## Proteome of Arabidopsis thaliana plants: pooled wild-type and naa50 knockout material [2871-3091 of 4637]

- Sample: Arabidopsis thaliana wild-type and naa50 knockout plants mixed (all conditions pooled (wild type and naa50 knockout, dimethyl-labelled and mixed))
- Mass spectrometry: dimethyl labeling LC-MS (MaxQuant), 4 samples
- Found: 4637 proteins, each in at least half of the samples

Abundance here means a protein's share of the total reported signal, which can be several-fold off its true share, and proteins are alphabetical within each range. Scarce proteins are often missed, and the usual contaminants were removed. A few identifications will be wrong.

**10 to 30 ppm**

| gene | protein name |
| --- | --- |
| 4CLL5 | Peroxisomal OPC-8:0-CoA ligase 1 |
| ABCF3 | ABC transporter F family member 3 |
| ACA1 | Calcium-transporting ATPase 1 |
| ACH2 | Acyl-CoA hydrolase 2 |
| ADT2 | Arogenate dehydratase/prephenate dehydratase 2, chloroplastic |
| AGD5 | ADP-ribosylation factor GTPase-activating protein AGD5 |
| AIG2LB | AIG2-like protein B |
| AL1/AL2 | PHD finger protein ALFIN-LIKE 1 |
| AL3 | PHD finger protein ALFIN-LIKE 3 |
| AP17 | AP-2 complex subunit sigma |
| APF2 | Aspartyl protease family protein 2 |
| APL3/At2g21590 | Glucose-1-phosphate adenylyltransferase large subunit 3, chloroplastic |
| APUM3/APUM1/APUM2 | Pumilio homolog 3 |
| At1g07360/At2g29580 | Zinc finger CCCH domain-containing protein 4 |
| At1g07440 | Tropinone reductase homolog At1g07440 |
| At1g19000 | (thale cress) hypothetical protein |
| At1g23180 | ARM repeat superfamily protein |
| At1g26460 | Pentatricopeptide repeat-containing protein At1g26460, mitochondrial |
| At1g28350 | Tyrosine--tRNA ligase 2, cytoplasmic |
| At1g29700 | (thale cress) hypothetical protein |
| At1g33490 | E3 ubiquitin-protein ligase |
| AT1G34220.2 |  |
| At1g43690 | Uncharacterized protein At1g43690 |
| At1g43860 | At1g43860 |
| At1g60070 | AP-1 complex subunit gamma-2 |
| At1g61690 | At1g61690 |
| At1g66250 | Glucan endo-1,3-beta-glucosidase 2 |
| At1g66530 | Arginine--tRNA ligase, cytoplasmic |
| At1g77060 | Carboxyvinyl-carboxyphosphonate phosphorylmutase, chloroplastic |
| At2g01630 | Glucan endo-1,3-beta-glucosidase 3 |
| At2g03420 | Uncharacterized protein At2g03420 |
| At2g03820 | Nonsense-Mediated mRNA Decay 3 |
| At2g04690 | Pyridoxamine 5'-phosphate oxidase family protein |
| At2g07360 | Uncharacterized protein At2g07360 |
| At2g15220 | Plant basic secretory protein (BSP) family protein |
| At2g18510 | embryo defective 2444 |
| At2g18770 | Signal recognition particle receptor subunit beta |
| At2g20490 | H/ACA ribonucleoprotein complex subunit 3-like protein |
| At2g20940 | DUF1279 domain-containing protein |
| At2g21860 | At2g21860/F7D8.18 |
| At2g23390 | Uncharacterized protein |
| At2g33845 | Expressed protein |
| AT2G34560 | conserved in ciliated species and in the land plants 1 |
| At2g35800 | S-adenosyl methionine transporter-like |
| At2g43180 | Phosphoenolpyruvate carboxylase family protein |
| At2g44870 | Expressed protein |
| At3g02650 | Small ribosomal subunit protein mS80 (rPPR6) |
| At3g04760 | Pentatricopeptide repeat-containing protein At3g04760, chloroplastic |
| At3g07680 | Transmembrane emp24 domain-containing protein p24beta2 |
| At3g11560 | Uncharacterized protein At3g11560 |
| At3g13160 | Small ribosomal subunit protein mS79 (rPPR3b) |
| At3g29185 | Uncharacterized protein At3g29185 |
| At3g47000 | Glycosyl hydrolase family protein |
| At3g47560 | Alpha/beta-Hydrolases superfamily protein |
| At3g51510 | (thale cress) hypothetical protein |
| AT3G54200.1 |  |
| AT3G56010.1 |  |
| At3g62010 | Metal ion-binding protein |
| At4g01130 | GDSL esterase/lipase At4g01130 |
| At4g08350 | Putative transcription elongation factor SPT5 homolog 1 |
| At4g10000 | Thioredoxin family protein |
| At4g12310 | cytochrome P450, family 706, subfamily A, polypeptide 5 |
| At4g12340 | AT4g12340/T4C9_180 |
| At4g13180 | Uncharacterized protein |
| AT4G17140.1 |  |
| At4g24090 | Uncharacterized protein AT4g24090 |
| AT4G24270 | EMBRYO DEFECTIVE 140 |
| At4g24920 | SecE/sec61-gamma protein transport protein |
| At4g26370 | Antitermination NusB domain-containing protein |
| AT4G29260.1 |  |
| At4g29270 | Acid phosphatase |
| AT4G33360 | farnesol dehydrogenase |
| At5g01650 | Tautomerase/MIF superfamily protein |
| At5g02740 | Uncharacterized protein At5g02740 |
| AT5G05520.1 |  |
| At5g07340 | Calnexin homolog 2 |
| At5g07830 | Heparanase-like protein 1 |
| AT5G08060.1 |  |
| AT5G08160 | serine/threonine protein kinase 3 |
| At5g10780 | ER membrane protein complex subunit 4 |
| At5g11810 | Uncharacterized protein |
| At5g13720 | Uncharacterized protein At5g13720 |
| At5g14170 | SWI/SNF complex component SNF12 homolog |
| At5g18470 | Bulb-type lectin domain-containing protein |
| At5g18800/At3g06310 | NADH dehydrogenase [ubiquinone] 1 alpha subcomplex subunit 8-B |
| At5g22580 | Stress-response A/B barrel domain-containing protein At5g22580 |
| At5g27290 | Stress regulated protein |
| At5g35180 | ENHANCED DISEASE RESISTANCE protein (DUF1336) |
| AT5G35430.1 |  |
| At5g38990 | Probable receptor-like protein kinase At5g38990 |
| AT5G48430.1 |  |
| At5g49980 | Transport inhibitor response 1-like protein |
| AT5G50640.1 |  |
| At5g56900 | Zinc finger CCCH domain-containing protein 64 |
| At5g64250 | Uncharacterized protein |
| At5g66420 | AT5g66420/K1F13_7 |
| ATR1 | NADPH--cytochrome P450 reductase 1 |
| CALS12 | Callose synthase 12 |
| CATHB2 | Cathepsin B-like protease 2 |
| CBSCBS2 | SNF1-related protein kinase regulatory subunit gamma-1-like |
| CDC5 | Cell division cycle 5-like protein |
| CHLI2 | Magnesium-chelatase subunit ChlI-2, chloroplastic |
| CHY1/At2g30650 | 3-hydroxyisobutyryl-CoA hydrolase 1 |
| CLSC5 | Probable methyltransferase At1g29790 |
| COI1 | Coronatine-insensitive protein 1 |
| COX6A | Cytochrome c oxidase subunit 6a, mitochondrial |
| CP12-1 | Calvin cycle protein CP12-1, chloroplastic |
| CSP1 | Cold shock protein 1 |
| CUL4 | Cullin-4 |
| CYP18-2 | Peptidyl-prolyl cis-trans isomerase CYP18-2 |
| CYP98A3 | Cytochrome P450 98A3 |
| CYS1 | Cysteine proteinase inhibitor 1 |
| CYTB5-B | Cytochrome b5 isoform B |
| CYTC-2 | Cytochrome c-2 |
| D2HGDH | D-2-hydroxyglutarate dehydrogenase, mitochondrial |
| DCP5 | Protein decapping 5 |
| DHAR2 | Glutathione S-transferase DHAR2 |
| DIR6 | Dirigent protein 6 |
| EARLI1/At4g12500/At4g12490 | Lipid transfer protein EARLI 1 |
| ECA2 | Calcium-transporting ATPase 2, endoplasmic reticulum-type |
| ECH2 | Enoyl-CoA hydratase 2, peroxisomal |
| EIF6-2 | Eukaryotic translation initiation factor 6-2 |
| ELF5A-3 | Eukaryotic translation initiation factor 5A-3 |
| ETFA | Electron transfer flavoprotein subunit alpha, mitochondrial |
| EXA1 | Protein ESSENTIAL FOR POTEXVIRUS ACCUMULATION 1 |
| EXO | Protein EXORDIUM |
| FATA2 | Oleoyl-acyl carrier protein thioesterase 2, chloroplastic |
| FER1 | Ferritin-1, chloroplastic |
| FHY | Bifunctional riboflavin kinase/FMN phosphatase |
| FRO1 | NADH dehydrogenase [ubiquinone] iron-sulfur protein 4, mitochondrial |
| GDPD5 | Glycerophosphodiester phosphodiesterase GDPD5 |
| GER2/GER1 | Putative GDP-L-fucose synthase 2 |
| GLX2-4 | Probable hydroxyacylglutathione hydrolase 2, chloroplastic |
| GRV2 | DnaJ homolog subfamily C GRV2 |
| GRXS17 | Monothiol glutaredoxin-S17 |
| GSDA | Guanosine deaminase |
| HCAR | 7-hydroxymethyl chlorophyll a reductase, chloroplastic |
| HCC1 | Protein SCO1 homolog 1, mitochondrial |
| HISN2 | Histidine biosynthesis bifunctional protein hisIE, chloroplastic |
| HPAT1 | Hydroxyproline O-arabinosyltransferase 1 |
| HSP70-16 | Heat shock 70 kDa protein 16 |
| ICDH | Peroxisomal isocitrate dehydrogenase [NADP] |
| KAT5 | 3-ketoacyl-CoA thiolase 5, peroxisomal |
| LAP3 | Leucine aminopeptidase 3, chloroplastic |
| LCAT1 | Lecithin-cholesterol acyltransferase-like 1 |
| LHT1 | Lysine histidine transporter 1 |
| LOX1 | Linoleate 9S-lipoxygenase 1 |
| LPP3 | Putative lipid phosphate phosphatase 3, chloroplastic |
| MDAR3 | Monodehydroascorbate reductase 3 |
| MPPalpha2 | Probable mitochondrial-processing peptidase subunit alpha-2, chloroplastic/mitochondrial |
| MSL1 | Mechanosensitive ion channel protein 1, mitochondrial |
| ndhL | NAD(P)H-quinone oxidoreductase subunit L, chloroplastic |
| NUDT20 | Nudix hydrolase 20, chloroplastic |
| NUP1 | Nuclear pore complex protein NUP1 |
| NUP205 | Nuclear pore complex protein NUP205 |
| OEP80 | Outer envelope protein 80, chloroplastic |
| OPR3 | 12-oxophytodienoate reductase 3 |
| OSCA1 | Hyperosmolality-gated Ca2+ permeable channel 1.1 |
| OTU5 | OVARIAN TUMOR DOMAIN-containing deubiquitinating enzyme 5 |
| PAE2 | Pectin acetylesterase 2 |
| PBD1 | Proteasome subunit beta type-2-A |
| PCR8 | Protein PLANT CADMIUM RESISTANCE 8 |
| PEX11B | Peroxisomal membrane protein 11B |
| PEX22 | Peroxisome biogenesis protein 22 |
| PFP-ALPHA2 | Pyrophosphate--fructose 6-phosphate 1-phosphotransferase subunit alpha 2 |
| PGL3 | 6-phosphogluconolactonase 3, chloroplastic |
| PGM48 | Plastoglobule-localized metallopeptidase 48, chloroplastic |
| PHT4;4 | Ascorbate transporter, chloroplastic |
| PME61 | Probable pectinesterase/pectinesterase inhibitor 61 |
| PMRT15 | Protein arginine N-methyltransferase 1.5 |
| PP2AB1 | Serine/threonine protein phosphatase 2A 55 kDa regulatory subunit B alpha isoform |
| PPC4-2 | Probable protein phosphatase 2C 21 |
| PRL1 | Protein pleiotropic regulatory locus 1 |
| PRS1/PRS2 | Ribose-phosphate pyrophosphokinase 1, chloroplastic |
| PSA2 | Protein PHOTOSYSTEM I ASSEMBLY 2, chloroplastic |
| PTAC10 | Protein PLASTID TRANSCRIPTIONALLY ACTIVE 10 |
| PXN | Peroxisomal nicotinamide adenine dinucleotide carrier |
| QPT | Nicotinate-nucleotide pyrophosphorylase [carboxylating], chloroplastic |
| RAD52-2 | DNA repair RAD52-like protein 2, chloroplastic |
| RALFL34 | Protein RALF-like 34 |
| RER1A | Protein RER1A |
| RER1C | Protein RER1C |
| RH12 | DEAD-box ATP-dependent RNA helicase 12 |
| RICE1 | Protein RISC-INTERACTING CLEARING 3'-5' EXORIBONUCLEASE 1 |
| RLK902 | Probable inactive receptor kinase RLK902 |
| RLP51 | Receptor-like protein 51 |
| ROSY1 | MD-2-related lipid-recognition protein ROSY1 |
| RP1 | Pyruvate, phosphate dikinase regulatory protein 1, chloroplastic |
| RPL26B | Large ribosomal subunit protein uL24y |
| RPN3B | 26S proteasome non-ATPase regulatory subunit 3 homolog B |
| RRA3 | Arabinosyltransferase RRA3 |
| SBP2 | Selenium-binding protein 2 |
| SECE1 | Preprotein translocase subunit SECE1 |
| SEOA | Protein SIEVE ELEMENT OCCLUSION A |
| SNF4 | Sucrose nonfermenting 4-like protein |
| SOBIR1 | Leucine-rich repeat receptor-like serine/threonine/tyrosine-protein kinase SOBIR1 |
| STA1 | Protein STABILIZED1 |
| SYP51 | Syntaxin-51 |
| SYP61 | Syntaxin-61 |
| SYT5 | Synaptotagmin-5 |
| THA2 | Probable low-specificity L-threonine aldolase 2 |
| TIC100 | Protein TIC 100 |
| TIM23-2 | Mitochondrial import inner membrane translocase subunit TIM23-2 |
| TIM44-2 | Mitochondrial import inner membrane translocase subunit TIM44-2 |
| TOL9 | TOM1-like protein 9 |
| TOM20-3 | Mitochondrial import receptor subunit TOM20-3 |
| TOM7-1 | Mitochondrial import receptor subunit TOM7-1 |
| TRS130 | Trafficking protein particle complex II-specific subunit 130 homolog |
| TTM1 | Inorganic pyrophosphatase TTM1 |
| U2AF35B | Splicing factor U2af small subunit B |
| UAH | Ureidoglycolate hydrolase |
| UBA2 | Ubiquitin-activating enzyme E1 2 |
| UBP4/UBP3 | Ubiquitin carboxyl-terminal hydrolase 4 |
| UGT71C5 | UDP-glycosyltransferase 71C5 |
| UGT72B3 | UDP-glycosyltransferase 72B3 |
| UGT75D1 | UDP-glycosyltransferase 75D1 |
| UGT84A3 | UDP-glycosyltransferase 84A3 |
| VDAC4 | Mitochondrial outer membrane protein porin 4 |
| VPS35C | Vacuolar protein sorting-associated protein 35C |
| VTE4 | Tocopherol O-methyltransferase, chloroplastic |
| WCRKC1 | Thioredoxin-like 3-1, chloroplastic |